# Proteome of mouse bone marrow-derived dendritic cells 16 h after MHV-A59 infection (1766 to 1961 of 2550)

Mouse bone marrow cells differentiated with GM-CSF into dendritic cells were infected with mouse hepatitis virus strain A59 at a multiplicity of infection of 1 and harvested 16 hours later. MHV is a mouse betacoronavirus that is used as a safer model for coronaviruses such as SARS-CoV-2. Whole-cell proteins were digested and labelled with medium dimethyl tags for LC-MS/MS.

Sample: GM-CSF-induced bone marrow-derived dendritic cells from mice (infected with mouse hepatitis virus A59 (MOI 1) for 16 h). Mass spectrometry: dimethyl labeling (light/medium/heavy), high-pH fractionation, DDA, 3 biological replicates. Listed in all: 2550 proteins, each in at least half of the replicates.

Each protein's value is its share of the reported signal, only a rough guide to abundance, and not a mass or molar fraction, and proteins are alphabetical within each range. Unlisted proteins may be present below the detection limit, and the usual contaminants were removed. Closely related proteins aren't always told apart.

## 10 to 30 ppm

| gene | accession |
| --- | --- |
| Acap2 | Q6ZQK5 |
| Acsf2 | Q8VCW8 |
| Ago2 | Q8CJG0 |
| Ahsa1 | Q8BK64 |
| Aldh1a2 | Q62148 |
| Alg2 | Q9DBE8 |
| Ankrd44 | B2RXR6 |
| Ap1s1 | P61967 |
| Arhgap17 | Q3UIA2 |
| Arrb1 | Q8BWG8 |
| Arrb2 | Q91YI4 |
| Atp2c1 | Q80XR2 |
| Atxn2l | Q7TQH0 |
| Babam1 | Q3UI43 |
| Bcas2 | Q9D287 |
| Bloc1s1 | O55102 |
| Bpnt1 | Q9Z0S1 |
| Bsg | P18572 |
| Btk | P35991 |
| Ccar1 | Q8CH18 |
| Cebpb | P28033 |
| Chmp5 | Q9D7S9 |
| Cisd1 | Q91WS0 |
| Cog2 | Q921L5 |
| Comtd1 | Q8BIG7 |
| Cops2 | P61202 |
| Cox7c | P17665 |
| Csnk2a2 | O54833 |
| Csnk2b | P67871 |
| Cyria | Q8BHZ0 |
| Dazap1 | Q9JII5 |
| Dcxr | Q91X52 |
| Ddx19a | Q61655 |
| Dennd4c | A6H8H2 |
| Denr | Q9CQJ6 |
| Dhodh | O35435 |
| Dnajb12 | Q9QYI4 |
| Dnmt3a | O88508 |
| Dpp9 | Q8BVG4 |
| Drg2 | Q9QXB9 |
| Ebp | P70245 |
| Efr3a | Q8BG67 |
| Eif3k | Q9DBZ5 |
| Emc4 | Q9CZX9 |
| Eny2 | Q9JIX0 |
| Fam136a | Q9CR98 |
| Fdxr | Q61578 |
| Fkbp3 | Q62446 |
| Fkbp8 | O35465 |
| Fubp1 | Q91WJ8 |
| Fxr1 | Q61584 |
| Fxr2 | Q9WVR4 |
| Gale | Q8R059 |
| Galk1 | Q9R0N0 |
| Gapvd1 | Q6PAR5 |
| Gatd1 | Q8BFQ8 |
| Gatm | Q9D964 |
| Gcn1 | E9PVA8 |
| Gdpd1 | Q9CRY7 |
| Gfpt1 | P47856 |
| Gga1 | Q8R0H9 |
| Ghitm | Q91VC9 |
| Git2/Git1 | Q9JLQ2 |
| Gltp | Q9JL62 |
| Gng5 | Q80SZ7 |
| Golga3 | P55937 |
| Gpd1l | Q3ULJ0 |
| Gps1 | Q99LD4 |
| Gripap1 | Q8VD04 |
| Gss | P51855 |
| Gstm2 | P15626 |
| Gys1 | Q9Z1E4 |
| H2-Eb1 | P04231 |
| H2ax | P27661 |
| Hnrnph2 | P70333 |
| Hspa4l | P48722 |
| Hsph1 | Q61699 |
| Il36g | Q8R460 |
| Ilf2 | Q9CXY6 |
| Itpa | Q9D892 |
| Jpt1 | P97825 |
| Kif3a | P28741 |
| Lamtor3 | O88653 |
| Larp4b | Q6A0A2 |
| Lsm3 | P62311 |
| Malt1 | Q2TBA3 |
| Mapkapk2 | P49138 |
| Mapre2 | Q8R001 |
| Mccc2 | Q3ULD5 |
| Mgat1 | P27808 |
| Mgat2 | Q921V5 |
| Mia3 | Q8BI84 |
| Mix23 | Q8R3Q6 |
| Mndal | D0QMC3 |
| Mpc2 | Q9D023 |
| Mrpl1 | Q99N96 |
| Mrpl2 | Q9D773 |
| Mrpl23 | O35972 |
| Mrpl3 | Q99N95 |
| Mrpl40 | Q9Z2Q5 |
| Mrpl41 | Q9CQN7 |
| Mrpl46 | Q9EQI8 |
| Mrpl58 | Q8R035 |
| Mrps11 | Q9DCA2 |
| Mrps22 | Q9CXW2 |
| Mrps26 | Q80ZS3 |
| Mthfd2 | P18155 |
| Mtnd5 | P03921 |
| Nap1l4 | Q78ZA7 |
| Napg | Q9CWZ7 |
| Naxe | Q8K4Z3 |
| Ndufs8 | Q8K3J1 |
| Nfu1 | Q9QZ23 |
| Nolc1 | E9Q5C9 |
| Nop2 | Q922K7 |
| Npepl1 | Q6NSR8 |
| Nqo2 | Q9JI75 |
| Nrdc | Q8BHG1 |
| Nup155 | Q99P88 |
| Nup160 | Q9Z0W3 |
| Osbpl9 | A2A8Z1 |
| P2rx7 | Q9Z1M0 |
| P4ha1 | Q60715 |
| Parp9 | Q8CAS9 |
| Pdap1 | Q3UHX2 |
| Pdk3 | Q922H2 |
| Pigt | Q8BXQ2 |
| Pik3c3 | Q6PF93 |
| Pin1 | Q9QUR7 |
| Plxnb2 | B2RXS4 |
| Plxnd1 | Q3UH93 |
| Polr2a | P08775 |
| Ppp1r7 | Q3UM45 |
| Ppp2r5a | Q6PD03 |
| Ppp2r5c | Q60996 |
| Prkaa1 | Q5EG47 |
| Prp4k | Q61136 |
| Psme3 | P61290 |
| Ptms | Q9D0J8 |
| Ptpn7 | Q8BUM3 |
| Ptprj | Q64455 |
| Rab12 | P35283 |
| Rab5b | P61021 |
| Rabgef1 | Q9JM13 |
| Ranbp3 | Q9CT10 |
| Rap1a | P62835 |
| Rassf4 | Q8CB96 |
| Rcn2 | Q8BP92 |
| Rnf114 | Q9ET26 |
| Rpe | Q8VEE0 |
| Rragc/Rragd | Q99K70 |
| Sae1 | Q9R1T2 |
| Sarnp | Q9D1J3 |
| Selenbp1/Selenbp2 | P17563 |
| Sidt2 | Q8CIF6 |
| Skap2 | Q3UND0 |
| Slc25a22/Slc25a18 | Q9D6M3 |
| Slc27a4 | Q91VE0 |
| Slc6a6 | O35316 |
| Slfn5 | Q8CBA2 |
| Smarce1 | O54941 |
| Snrpe | P62305 |
| Sp100/Csprs | O35892 |
| Spg21 | Q9CQC8 |
| Srpra | Q9DBG7 |
| Srxn1 | Q9D975 |
| Stam2 | O88811 |
| Stat3 | P42227 |
| Stk4 | Q9JI11 |
| Strn | O55106 |
| Sumf2 | Q8BPG6 |
| Tbc1d2 | B1AVH7 |
| Tbcd | Q8BYA0 |
| Tbk1 | Q9WUN2 |
| Tcea1 | P10711 |
| Tert | O70372 |
| Tfam | P40630 |
| Tmcc1 | Q69ZZ6 |
| Tmco1 | Q921L3 |
| Tmem160 | Q9D938 |
| Tomm22 | Q9CPQ3 |
| Tor1a | Q9ER39 |
| Tor1b | Q9ER41 |
| Trim25 | Q61510 |
| Trip12 | G5E870 |
| Tsfm | Q9CZR8 |
| Tst | P52196 |
| Ubn2 | Q80WC1 |
| Ugdh | O70475 |
| Unc93b1 | Q8VCW4 |
| Vps26b | Q8C0E2 |
| Vps45 | P97390 |
| Vti1b | O88384 |
| Was | P70315 |
| Ykt6 | Q9CQW1 |
| Zpr1 | Q62384 |